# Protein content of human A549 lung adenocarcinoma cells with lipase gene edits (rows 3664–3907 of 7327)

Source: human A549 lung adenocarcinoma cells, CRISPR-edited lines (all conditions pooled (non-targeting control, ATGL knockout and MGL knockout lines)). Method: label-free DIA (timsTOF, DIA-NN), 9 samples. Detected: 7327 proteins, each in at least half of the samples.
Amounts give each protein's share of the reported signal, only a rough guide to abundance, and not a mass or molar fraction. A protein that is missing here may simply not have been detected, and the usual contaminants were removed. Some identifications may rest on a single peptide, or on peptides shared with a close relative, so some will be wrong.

| Gene name | Accession | Protein | Abundance (ppm) | Seen in |
| --- | --- | --- | --- | --- |
| TRAM1 | Q15629 | Translocating chain-associated membrane protein 1 | 30 | 9/9 |
| PIK3C2A | O00443 | Phosphatidylinositol 4-phosphate 3-kinase C2 domain-containing subunit alpha | 30 | 9/9 |
| CDKAL1 | Q5VV42 | Threonylcarbamoyladenosine tRNA methylthiotransferase | 30 | 9/9 |
| OTULIN | Q96BN8 | Ubiquitin thioesterase otulin | 30 | 9/9 |
| VPS16 | Q9H269 | Vacuolar protein sorting-associated protein 16 homolog | 30 | 9/9 |
| KIN | O60870 | DNA/RNA-binding protein KIN17 | 30 | 9/9 |
| ELP2 | Q6IA86 | Elongator complex protein 2 | 30 | 9/9 |
| HINT3 | Q9NQE9 | Adenosine 5'-monophosphoramidase HINT3 | 30 | 9/9 |
| KIF2C | Q99661 | Kinesin-like protein KIF2C | 30 | 9/9 |
| EXOC8 | Q8IYI6 | Exocyst complex component 8 | 30 | 9/9 |
| ARL1 | P40616 | ADP-ribosylation factor-like protein 1 | 30 | 8/9 |
| BRCC3 | P46736 | Lys-63-specific deubiquitinase BRCC36 | 30 | 9/9 |
| BTAF1 | O14981 | TATA-binding protein-associated factor 172 | 30 | 9/9 |
| LRWD1 | Q9UFC0 | Leucine-rich repeat and WD repeat-containing protein 1 | 30 | 9/9 |
| TEAD1 | P28347 | Transcriptional enhancer factor TEF-1 | 30 | 9/9 |
| FAT1 | Q14517 | Protocadherin Fat 1 | 30 | 9/9 |
| METTL9 | Q9H1A3 | Protein-L-histidine N-pros-methyltransferase | 30 | 9/9 |
| DPYSL5 | Q9BPU6 | Dihydropyrimidinase-related protein 5 | 30 | 9/9 |
| NACC1 | Q96RE7 | Nucleus accumbens-associated protein 1 | 30 | 9/9 |
| PPOX | P50336 | Protoporphyrinogen oxidase | 30 | 9/9 |
| ALG13 | Q9NP73 | UDP-N-acetylglucosamine transferase subunit ALG13 | 30 | 8/9 |
| CDC23 | Q9UJX2 | Cell division cycle protein 23 homolog | 30 | 9/9 |
| CCND3 | P30281 | G1/S-specific cyclin-D3 | 30 | 9/9 |
| COX16 | Q9P0S2 | Cytochrome c oxidase assembly protein COX16 homolog, mitochondrial | 30 | 9/9 |
| MPHOSPH10 | O00566 | U3 small nucleolar ribonucleoprotein protein MPP10 | 30 | 9/9 |
| MTG1 | Q9BT17 | Mitochondrial ribosome-associated GTPase 1 | 30 | 9/9 |
| MED27 | Q6P2C8 | Mediator of RNA polymerase II transcription subunit 27 | 30 | 9/9 |
| TBC1D13 | Q9NVG8 | TBC1 domain family member 13 | 30 | 9/9 |
| MYO6 | Q9UM54 | Unconventional myosin-VI | 30 | 9/9 |
| LTN1 | O94822 | E3 ubiquitin-protein ligase listerin | 30 | 9/9 |
| PTPN2 | P17706 | Tyrosine-protein phosphatase non-receptor type 2 | 30 | 9/9 |
| FDX1 | P10109 | Adrenodoxin, mitochondrial | 30 | 9/9 |
| FZD2 | Q14332 | Frizzled-2 | 30 | 9/9 |
| PAK1 | Q13153 | Serine/threonine-protein kinase PAK 1 | 30 | 9/9 |
| CTU2 | Q2VPK5 | Cytoplasmic tRNA 2-thiolation protein 2 | 30 | 9/9 |
| SUZ12 | Q15022 | Polycomb protein SUZ12 | 30 | 9/9 |
| NTN4 | Q9HB63 | Netrin-4 | 30 | 9/9 |
| ITCH | Q96J02 | E3 ubiquitin-protein ligase Itchy homolog | 30 | 9/9 |
| MEAK7 | Q6P9B6 | MTOR-associated protein MEAK7 | 30 | 9/9 |
| ARHGEF7 | Q14155 | Rho guanine nucleotide exchange factor 7 | 30 | 9/9 |
| COMT | P21964 | Catechol O-methyltransferase | 30 | 8/9 |
| UTP6 | Q9NYH9 | U3 small nucleolar RNA-associated protein 6 homolog | 30 | 9/9 |
| RTCA | O00442 | RNA 3'-terminal phosphate cyclase | 30 | 8/9 |
| COMMD4 | Q9H0A8 | COMM domain-containing protein 4 | 30 | 9/9 |
| ATP6V0A2 | Q9Y487 | V-type proton ATPase 116 kDa subunit a 2 | 30 | 9/9 |
| MRPS33 | Q9Y291 | Small ribosomal subunit protein mS33 | 30 | 8/9 |
| LZIC | Q8WZA0 | Protein LZIC | 30 | 9/9 |
| RIN1 | Q13671 | Ras and Rab interactor 1 | 30 | 9/9 |
| GPATCH4 | Q5T3I0 | G patch domain-containing protein 4 | 30 | 9/9 |
| ANTXR1 | Q9H6X2 | Anthrax toxin receptor 1 | 30 | 9/9 |
| DDX20 | Q9UHI6 | Probable ATP-dependent RNA helicase DDX20 | 30 | 9/9 |
| EIF2B1 | Q14232 | Translation initiation factor eIF2B subunit alpha | 30 | 9/9 |
| CCDC12 | Q8WUD4 | Coiled-coil domain-containing protein 12 | 30 | 9/9 |
| REEP3 | Q6NUK4 | Receptor expression-enhancing protein 3 | 30 | 9/9 |
| GCFC2 | P16383 | Intron Large complex component GCFC2 | 30 | 9/9 |
| BOD1 | Q96IK1 | Biorientation of chromosomes in cell division protein 1 | 30 | 9/9 |
| ATG7 | O95352 | Ubiquitin-like modifier-activating enzyme ATG7 | 30 | 9/9 |
| GTF2H2/GTF2H2C | Q13888 | General transcription factor IIH subunit 2 | 30 | 9/9 |
| RHOB | P62745 | Rho-related GTP-binding protein RhoB | 30 | 9/9 |
| TRAPPC8 | Q9Y2L5 | Trafficking protein particle complex subunit 8 | 30 | 9/9 |
| ERICH5 | Q6P6B1 | Glutamate-rich protein 5 | 30 | 9/9 |
| PPP6C | O00743 | Serine/threonine-protein phosphatase 6 catalytic subunit | 30 | 8/9 |
| CEP20 | Q96NB1 | Centrosomal protein 20 | 30 | 9/9 |
| URB1 | O60287 | Nucleolar pre-ribosomal-associated protein 1 | 30 | 9/9 |
| CNOT2 | Q9NZN8 | CCR4-NOT transcription complex subunit 2 | 29 | 9/9 |
| AXL | P30530 | Tyrosine-protein kinase receptor UFO | 29 | 9/9 |
| MIA2 | Q96PC5 | Melanoma inhibitory activity protein 2 | 29 | 9/9 |
| TMEM263 | Q8WUH6 | Transmembrane protein 263 | 29 | 9/9 |
| NUP58 | Q9BVL2 | Nucleoporin p58/p45 | 29 | 8/9 |
| MICAL3 | Q7RTP6 | [F-actin]-monooxygenase MICAL3 | 29 | 9/9 |
| BCAS3 | Q9H6U6 | BCAS3 microtubule associated cell migration factor | 29 | 9/9 |
| BORCS6 | Q96GS4 | BLOC-1-related complex subunit 6 | 29 | 9/9 |
| CASP7 | P55210 | Caspase-7 | 29 | 9/9 |
| ANAPC4 | Q9UJX5 | Anaphase-promoting complex subunit 4 | 29 | 9/9 |
| SSH3 | Q8TE77 | Protein phosphatase Slingshot homolog 3 | 29 | 9/9 |
| H2AX | P16104 | Histone H2AX | 29 | 9/9 |
| ARHGAP35 | Q9NRY4 | Rho GTPase-activating protein 35 | 29 | 9/9 |
| ARMCX3 | Q9UH62 | Armadillo repeat-containing X-linked protein 3 | 29 | 9/9 |
| GINS1 | Q14691 | DNA replication complex GINS protein PSF1 | 29 | 9/9 |
| COG4 | Q9H9E3 | Conserved oligomeric Golgi complex subunit 4 | 29 | 9/9 |
| HAUS5 | O94927 | HAUS augmin-like complex subunit 5 | 29 | 9/9 |
| SMG8 | Q8ND04 | Nonsense-mediated mRNA decay factor SMG8 | 29 | 9/9 |
| ECE1 | P42892 | Endothelin-converting enzyme 1 | 29 | 9/9 |
| BBLN | Q9BUW7 | Bublin coiled-coil protein | 29 | 9/9 |
| IGSF3 | O75054 | Immunoglobulin superfamily member 3 | 29 | 9/9 |
| DHX38 | Q92620 | Pre-mRNA-splicing factor ATP-dependent RNA helicase PRP16 | 29 | 9/9 |
| DHX33 | Q9H6R0 | ATP-dependent RNA helicase DHX33 | 29 | 9/9 |
| ATP6V1D | Q9Y5K8 | V-type proton ATPase subunit D | 29 | 9/9 |
| ATPAF2 | Q8N5M1 | ATP synthase mitochondrial F1 complex assembly factor 2 | 29 | 9/9 |
| DAG1 | Q14118 | Dystroglycan 1 | 29 | 9/9 |
| PHF23 | Q9BUL5 | PHD finger protein 23 | 29 | 9/9 |
| STXBP1 | P61764 | Syntaxin-binding protein 1 | 29 | 9/9 |
| RNF31 | Q96EP0 | E3 ubiquitin-protein ligase RNF31 | 29 | 9/9 |
| HMGN1 | P05114 | Non-histone chromosomal protein HMG-14 | 29 | 9/9 |
| HSPA12A | O43301 | Heat shock 70 kDa protein 12A | 29 | 9/9 |
| ARMC1 | Q9NVT9 | Armadillo repeat-containing protein 1 | 29 | 9/9 |
| CDC42EP4 | Q9H3Q1 | Cdc42 effector protein 4 | 29 | 9/9 |
| FTH1 | P02794 | Ferritin heavy chain | 29 | 9/9 |
| TARBP2 | Q15633 | RISC-loading complex subunit TARBP2 | 29 | 9/9 |
| METTL2B | Q6P1Q9 | tRNA N(3)-cytidine methyltransferase METTL2B | 29 | 9/9 |
| STARD3NL | O95772 | STARD3 N-terminal-like protein | 29 | 9/9 |
| SPIN1 | Q9Y657 | Spindlin-1 | 29 | 9/9 |
| PLEKHA6 | Q9Y2H5 | Pleckstrin homology domain-containing family A member 6 | 29 | 9/9 |
| TMBIM1 | Q969X1 | Protein lifeguard 3 | 29 | 9/9 |
| ITPRID2 | P28290 | Protein ITPRID2 | 29 | 9/9 |
| NDC1 | Q9BTX1 | Nucleoporin NDC1 | 29 | 9/9 |
| RABL2A/RABL2B | Q9UBK7 | Rab-like protein 2A | 29 | 9/9 |
| ARFGEF2 | Q9Y6D5 | Brefeldin A-inhibited guanine nucleotide-exchange protein 2 | 29 | 9/9 |
| GEMIN2 | O14893 | Gem-associated protein 2 | 29 | 9/9 |
| SEC14L2 | O76054 | SEC14-like protein 2 | 29 | 9/9 |
| KCT2 | Q8NC54 | Keratinocyte-associated transmembrane protein 2 | 29 | 9/9 |
| VIPAS39 | Q9H9C1 | Spermatogenesis-defective protein 39 homolog | 29 | 9/9 |
| SLC35A2 | P78381 | UDP-galactose translocator | 29 | 6/9 |
| APPL2 | Q8NEU8 | DCC-interacting protein 13-beta | 29 | 9/9 |
| SMAD2 | Q15796 | Mothers against decapentaplegic homolog 2 | 29 | 9/9 |
| CDC20 | Q12834 | Cell division cycle protein 20 homolog | 29 | 9/9 |
| HAUS6 | Q7Z4H7 | HAUS augmin-like complex subunit 6 | 29 | 9/9 |
| PACSIN3 | Q9UKS6 | Protein kinase C and casein kinase substrate in neurons protein 3 | 29 | 9/9 |
| CHCHD1 | Q96BP2 | Small ribosomal subunit protein mS37 | 29 | 8/9 |
| HEATR3 | Q7Z4Q2 | HEAT repeat-containing protein 3 | 29 | 9/9 |
| SLAIN2 | Q9P270 | SLAIN motif-containing protein 2 | 29 | 9/9 |
| CTSA | P10619 | Lysosomal protective protein | 29 | 9/9 |
| RBMX2 | Q9Y388 | RNA-binding motif protein, X-linked 2 | 29 | 9/9 |
| VCPIP1 | Q96JH7 | Deubiquitinating protein VCPIP1 | 29 | 9/9 |
| COX7B | P24311 | Cytochrome c oxidase subunit 7B, mitochondrial | 29 | 8/9 |
| POLR1F | Q3B726 | DNA-directed RNA polymerase I subunit RPA43 | 29 | 9/9 |
| ZMYM3 | Q14202 | Zinc finger MYM-type protein 3 | 29 | 9/9 |
| CDK5RAP1 | Q96SZ6 | Mitochondrial tRNA methylthiotransferase CDK5RAP1 | 29 | 9/9 |
| ACSS2 | Q9NR19 | Acetyl-coenzyme A synthetase, cytoplasmic | 29 | 9/9 |
| MAN2A1 | Q16706 | Alpha-mannosidase 2 | 29 | 9/9 |
| GLCE | O94923 | D-glucuronyl C5-epimerase | 29 | 9/9 |
| Q6ZSR9 | Q6ZSR9 | Uncharacterized protein FLJ45252 | 29 | 9/9 |
| C19orf12 | Q9NSK7 | Protein C19orf12 | 29 | 9/9 |
| GINS4 | Q9BRT9 | DNA replication complex GINS protein SLD5 | 29 | 9/9 |
| TYMP | P19971 | Thymidine phosphorylase | 29 | 9/9 |
| ZDHHC20 | Q5W0Z9 | Palmitoyltransferase ZDHHC20 | 29 | 9/9 |
| TMED5 | Q9Y3A6 | Transmembrane emp24 domain-containing protein 5 | 29 | 9/9 |
| HTRA2 | O43464 | Serine protease HTRA2, mitochondrial | 29 | 9/9 |
| NSMCE4A | Q9NXX6 | Non-structural maintenance of chromosomes element 4 homolog A | 29 | 9/9 |
| ECI2 | O75521 | Enoyl-CoA delta isomerase 2 | 29 | 9/9 |
| SEMA3C | Q99985 | Semaphorin-3C | 29 | 9/9 |
| CYP1B1 | Q16678 | Cytochrome P450 1B1 | 29 | 9/9 |
| INTS7 | Q9NVH2 | Integrator complex subunit 7 | 28 | 9/9 |
| PCYT2 | Q99447 | Ethanolamine-phosphate cytidylyltransferase | 28 | 9/9 |
| MAP4K4 | O95819 | Mitogen-activated protein kinase kinase kinase kinase 4 | 28 | 9/9 |
| PHLDA2 | Q53GA4 | Pleckstrin homology-like domain family A member 2 | 28 | 8/9 |
| MFSD5 | Q6N075 | Molybdate-anion transporter | 28 | 6/9 |
| EI24 | O14681 | Etoposide-induced protein 2.4 homolog | 28 | 9/9 |
| C2CD5 | Q86YS7 | C2 domain-containing protein 5 | 28 | 9/9 |
| ZWILCH | Q9H900 | Protein zwilch homolog | 28 | 9/9 |
| ADGRG6 | Q86SQ4 | Adhesion G-protein coupled receptor G6 | 28 | 9/9 |
| PPP1R10 | Q96QC0 | Serine/threonine-protein phosphatase 1 regulatory subunit 10 | 28 | 9/9 |
| RAD18 | Q9NS91 | E3 ubiquitin-protein ligase RAD18 | 28 | 9/9 |
| CUL2 | Q13617 | Cullin-2 | 28 | 9/9 |
| SHCBP1 | Q8NEM2 | SHC SH2 domain-binding protein 1 | 28 | 9/9 |
| MAPKAPK2 | P49137 | MAP kinase-activated protein kinase 2 | 28 | 9/9 |
| SLC7A1 | P30825 | High affinity cationic amino acid transporter 1 | 28 | 9/9 |
| ALG2 | Q9H553 | Alpha-1,3/1,6-mannosyltransferase ALG2 | 28 | 8/9 |
| GFM2 | Q969S9 | Ribosome-releasing factor 2, mitochondrial | 28 | 8/9 |
| GM2A | P17900 | Ganglioside GM2 activator | 28 | 9/9 |
| PPP6R1 | Q9UPN7 | Serine/threonine-protein phosphatase 6 regulatory subunit 1 | 28 | 9/9 |
| CDK5 | Q00535 | Cyclin-dependent kinase 5 | 28 | 9/9 |
| FAM91A1 | Q658Y4 | Protein FAM91A1 | 28 | 9/9 |
| XIAP | P98170 | E3 ubiquitin-protein ligase XIAP | 28 | 9/9 |
| TMED8 | Q6PL24 | Protein TMED8 | 28 | 9/9 |
| SYNRG | Q9UMZ2 | Synergin gamma | 28 | 9/9 |
| ABHD11 | Q8NFV4 | sn-1-specific diacylglycerol lipase ABHD11 | 28 | 9/9 |
| RAP1GAP | P47736 | Rap1 GTPase-activating protein 1 | 28 | 9/9 |
| TRIM4 | Q9C037 | E3 ubiquitin-protein ligase TRIM4 | 28 | 9/9 |
| NRBP1 | Q9UHY1 | Nuclear receptor-binding protein | 28 | 9/9 |
| CCDC134 | Q9H6E4 | Coiled-coil domain-containing protein 134 | 28 | 8/9 |
| ANKMY2 | Q8IV38 | Ankyrin repeat and MYND domain-containing protein 2 | 28 | 9/9 |
| TDP2 | O95551 | Tyrosyl-DNA phosphodiesterase 2 | 28 | 9/9 |
| BABAM1 | Q9NWV8 | BRISC and BRCA1-A complex member 1 | 28 | 9/9 |
| KLF13 | Q9Y2Y9 | Krueppel-like factor 13 | 28 | 9/9 |
| GFER | P55789 | FAD-linked sulfhydryl oxidase ALR | 28 | 9/9 |
| MBD3 | O95983 | Methyl-CpG-binding domain protein 3 | 28 | 9/9 |
| CMIP | Q8IY22 | C-Maf-inducing protein | 28 | 9/9 |
| MGAT2 | Q10469 | Alpha-1,6-mannosyl-glycoprotein 2-beta-N-acetylglucosaminyltransferase | 28 | 9/9 |
| SLC38A10 | Q9HBR0 | Solute carrier family 38 member 10 | 28 | 9/9 |
| MIEF1 | L0R8F8 | Mitochondrial ribosome and complex I assembly factor AltMIEF1 | 28 | 9/9 |
| L1RE1 | Q9UN81 | LINE-1 retrotransposable element ORF1 protein | 28 | 9/9 |
| TFIP11 | Q9UBB9 | Tuftelin-interacting protein 11 | 28 | 9/9 |
| HS2ST1 | Q7LGA3 | Heparan sulfate 2-O-sulfotransferase 1 | 28 | 9/9 |
| MOCS3 | O95396 | Adenylyltransferase and sulfurtransferase MOCS3 | 28 | 9/9 |
| IRF2BP1 | Q8IU81 | Interferon regulatory factor 2-binding protein 1 | 28 | 9/9 |
| TMEM30A | Q9NV96 | Cell cycle control protein 50A | 28 | 9/9 |
| BIRC2 | Q13490 | Baculoviral IAP repeat-containing protein 2 | 28 | 9/9 |
| LTV1 | Q96GA3 | Protein LTV1 homolog | 28 | 9/9 |
| BAD | Q92934 | Bcl2-associated agonist of cell death | 28 | 9/9 |
| LEMD3 | Q9Y2U8 | Inner nuclear membrane protein Man1 | 28 | 9/9 |
| NME7 | Q9Y5B8 | Nucleoside diphosphate kinase homolog 7 | 28 | 9/9 |
| TTC5 | Q8N0Z6 | Tetratricopeptide repeat protein 5 | 28 | 9/9 |
| LYAR | Q9NX58 | Cell growth-regulating nucleolar protein | 28 | 9/9 |
| RBM5 | P52756 | RNA-binding protein 5 | 28 | 9/9 |
| ASAP1 | Q9ULH1 | Arf-GAP with SH3 domain, ANK repeat and PH domain-containing protein 1 | 28 | 9/9 |
| FBXO30 | Q8TB52 | F-box only protein 30 | 28 | 9/9 |
| SLC4A1AP | Q9BWU0 | Kanadaptin | 28 | 9/9 |
| CCNH | P51946 | Cyclin-H | 28 | 9/9 |
| MAP7D2 | Q96T17 | MAP7 domain-containing protein 2 | 28 | 9/9 |
| VPS50 | Q96JG6 | Syndetin | 28 | 9/9 |
| PPP1R13L | Q8WUF5 | RelA-associated inhibitor | 28 | 9/9 |
| ELOA | Q14241 | Elongin-A | 28 | 9/9 |
| IFT81 | Q8WYA0 | Intraflagellar transport protein 81 homolog | 28 | 9/9 |
| CORO7 | P57737 | Coronin-7 | 28 | 9/9 |
| TRUB2 | O95900 | Pseudouridylate synthase TRUB2, mitochondrial | 28 | 9/9 |
| RNF126 | Q9BV68 | E3 ubiquitin-protein ligase RNF126 | 28 | 9/9 |
| LYRM4 | Q9HD34 | LYR motif-containing protein 4 | 28 | 9/9 |
| HMGN4 | O00479 | High mobility group nucleosome-binding domain-containing protein 4 | 28 | 9/9 |
| TDRD3 | Q9H7E2 | Tudor domain-containing protein 3 | 28 | 9/9 |
| SEC24D | O94855 | Protein transport protein Sec24D | 28 | 9/9 |
| CHM | P24386 | Rab proteins geranylgeranyltransferase component A 1 | 28 | 9/9 |
| DPCD | Q9BVM2 | Protein DPCD | 28 | 9/9 |
| TYK2 | P29597 | Non-receptor tyrosine-protein kinase TYK2 | 28 | 9/9 |
| GABRB3 | P28472 | Gamma-aminobutyric acid receptor subunit beta-3 | 28 | 9/9 |
| MCAT | Q8IVS2 | Malonyl-CoA-acyl carrier protein transacylase, mitochondrial | 28 | 9/9 |
| FRG1 | Q14331 | Protein FRG1 | 28 | 9/9 |
| CEP55 | Q53EZ4 | Centrosomal protein of 55 kDa | 28 | 9/9 |
| QPCTL | Q9NXS2 | Glutaminyl-peptide cyclotransferase-like protein | 27 | 9/9 |
| YIPF5 | Q969M3 | Protein YIPF5 | 27 | 9/9 |
| TSPAN6 | O43657 | Tetraspanin-6 | 27 | 9/9 |
| OTUD4 | Q01804 | OTU domain-containing protein 4 | 27 | 9/9 |
| CSRP2 | Q16527 | Cysteine and glycine-rich protein 2 | 27 | 9/9 |
| GAN | Q9H2C0 | Gigaxonin | 27 | 9/9 |
| STIM1 | Q13586 | Stromal interaction molecule 1 | 27 | 9/9 |
| EVPL | Q92817 | Envoplakin | 27 | 9/9 |
| SCAF8 | Q9UPN6 | SR-related and CTD-associated factor 8 | 27 | 9/9 |
| PDPR | Q8NCN5 | Pyruvate dehydrogenase phosphatase regulatory subunit, mitochondrial | 27 | 9/9 |
| PI4KA | P42356 | Phosphatidylinositol 4-kinase alpha | 27 | 9/9 |
| ASMTL | O95671 | Probable bifunctional dTTP/UTP pyrophosphatase/methyltransferase protein | 27 | 9/9 |
| VPS35L | Q7Z3J2 | VPS35 endosomal protein-sorting factor-like | 27 | 9/9 |
| PPP1R18 | Q6NYC8 | Phostensin | 27 | 9/9 |
| TMEM165 | Q9HC07 | Putative divalent cation/proton antiporter TMEM165 | 27 | 9/9 |
| HAX1 | O00165 | HCLS1-associated protein X-1 | 27 | 9/9 |
| COPRS | Q9NQ92 | Coordinator of PRMT5 and differentiation stimulator | 27 | 9/9 |
| CDS2 | O95674 | Phosphatidate cytidylyltransferase 2 | 27 | 9/9 |
| AFAP1L2 | Q8N4X5 | Actin filament-associated protein 1-like 2 | 27 | 9/9 |
| NVL | O15381 | Nuclear valosin-containing protein-like | 27 | 9/9 |
| RPUSD3 | Q6P087 | Mitochondrial mRNA pseudouridine synthase RPUSD3 | 27 | 9/9 |
| GPCPD1 | Q9NPB8 | Glycerophosphocholine phosphodiesterase GPCPD1 | 27 | 9/9 |
| CHMP7 | Q8WUX9 | Charged multivesicular body protein 7 | 27 | 9/9 |
| REXO4 | Q9GZR2 | RNA exonuclease 4 | 27 | 9/9 |
| RAB8B | Q92930 | Ras-related protein Rab-8B | 27 | 9/9 |
| HMCES | Q96FZ2 | Abasic site processing protein HMCES | 27 | 9/9 |